## Asphd2 Aspartate beta-hydroxylase domain-containing protein 2, Rattus norvegicus [Q5HZW3]

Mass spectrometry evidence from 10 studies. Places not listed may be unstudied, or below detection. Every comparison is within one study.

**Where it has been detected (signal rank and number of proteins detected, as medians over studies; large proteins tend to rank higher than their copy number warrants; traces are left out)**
- frontal cortex — no. 3000 of 5800 (2 studies, 2900 to 3100)
- hippocampus — no. 3300 of 6800 (4 studies, 2500 to 4400)
- spinal cord — no. 3700 of 6000 (2 studies, 3100 to 4300)
- cerebellum molecular layer — no. 3500 of 5100 (1 study)

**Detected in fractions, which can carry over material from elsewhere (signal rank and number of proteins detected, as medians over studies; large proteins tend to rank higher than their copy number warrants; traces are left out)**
- brain, synaptic vesicles — no. 570 of 3200 (1 study)